# Ttc9 Tetratricopeptide repeat protein 9A, Mus musculus [Q3V038]

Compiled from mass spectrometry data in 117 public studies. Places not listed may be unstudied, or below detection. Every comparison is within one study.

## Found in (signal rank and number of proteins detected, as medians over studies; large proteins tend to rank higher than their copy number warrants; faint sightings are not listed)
sciatic nerve — rank 1400 of 6400 (5 studies, 1200 to 2900)
cortex — rank 1500 of 6700 (1 study)
midbrain — rank 1300 of 5100 (1 study)
cultured hippocampal neurons — rank 1400 of 4400 (1 study)
bEnd.3 cells — rank 1800 of 5300 (2 studies, 1500 to 2000)
cerebellum — rank 2000 of 6000 (7 studies, 1800 to 3800)
spinal cord — rank 1500 of 3300 (3 studies, 1400 to 1900)
peripheral nerve — rank 1500 of 2900 (1 study)
dorsal root ganglion — rank 2500 of 7900 (3 studies, 2400 to 2800)
striatum — rank 2500 of 6500 (5 studies, 1400 to 3200)
C2C12 myotubes — rank 1900 of 3600 (1 study)
brainstem — rank 2200 of 5000 (2 studies, 1300 to 3200)
hypothalamus — rank 2500 of 6200 (4 studies, 1500 to 3000)
primary neurons — rank 3300 of 9200 (1 study)
small cell lung cancer cells — rank 2600 of 5700 (1 study)
cerebral cortex — rank 2900 of 6600 (9 studies, middle half 2700 to 3400)
prefrontal cortex — rank 2900 of 6200 (3 studies, 2700 to 4100)
thalamus — rank 3500 of 8800 (1 study)
brain — rank 2900 of 5900 (27 studies, middle half 2300 to 3600)
cortical neurons — rank 3200 of 6500 (4 studies, 1900 to 3600)
hippocampus — rank 3100 of 5900 (18 studies, middle half 2500 to 3500)
retina — rank 3100 of 6100 (5 studies, 2300 to 4000)
embryonic fibroblasts — rank 3700 of 8200 (5 studies, 1600 to 5400)
soleus muscle — rank 2900 of 4900 (2 studies, 2800 to 3100)
corpus callosum — rank 3100 of 4500 (1 study)
hippocampal neurons — rank 4100 of 7300 (2 studies, 3300 to 4900)
liver — rank 5100 of 11000 (1 study)
muscle stem cells — rank 4100 of 6900 (1 study)
LM3 cells — rank 3800 of 5800 (1 study)
podocytes — rank 4400 of 7400 (1 study)
lung — rank 4500 of 7900 (2 studies, 3200 to 5700)
lung fibroblasts — rank 4800 of 7100 (1 study)
round spermatids — rank 4800 of 7000 (1 study)
microglia — rank 5300 of 8300 (2 studies, 4900 to 5700)
forebrain — rank 5100 of 7600 (1 study)
spinal cord stem cell cultures — rank 5100 of 7700 (1 study)

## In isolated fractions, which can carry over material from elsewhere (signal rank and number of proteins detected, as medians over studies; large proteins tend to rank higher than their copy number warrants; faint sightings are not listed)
small intestinal epithelial cells, cytosol — rank 840 of 4900 (1 study)

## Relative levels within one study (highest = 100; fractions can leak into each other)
brain 100, liver 82, kidney 14
brain 100, lung 28
sciatic nerve 100, dorsal spinal cord 56, dorsal root ganglion 46

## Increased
cerebellum of adult mice; insulin glargine vs vehicle, in Atm knockout: 2.6x (n=3)
lung of adult C57BL/6J mice; bleomycin (21 days) vs PBS, in wild type: 1.5x (n=3)
mouse MIN6 pancreatic beta-cells; Tmed6 knockdown vs control: 1.8x (n=4)
right ventricle of mice; Pkp2 conditional knockout vs control: 1.9x (n=5)

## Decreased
C2C12 mouse myotubes; sorafenib vs DMSO: 1.6x (n=3)

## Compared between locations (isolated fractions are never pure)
Mus musculus; kidney vs brain: 7.1x lower (n=2)